# Uncharacterized protein (CELE_F17C11.11), Caenorhabditis elegans

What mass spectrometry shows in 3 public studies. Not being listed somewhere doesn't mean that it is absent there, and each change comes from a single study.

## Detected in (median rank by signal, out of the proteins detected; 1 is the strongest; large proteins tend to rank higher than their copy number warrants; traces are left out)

* whole animal | #4100 of 6000 (1 study)

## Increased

* whole L1 larvae of Caenorhabditis elegans (wild type N2) | UV-B (60 mJ/cm2, 6 h) vs mock treatment | 5.4× (n=5)
* whole L1 larvae of Caenorhabditis elegans lin-52(n771) mutants | UV-B (60 mJ/cm2, 6 h) vs mock treatment | 7.5× (n=5)
* insoluble protein aggregates from Caenorhabditis elegans | day 6 vs day 0, wild type | 4.7× (n=3)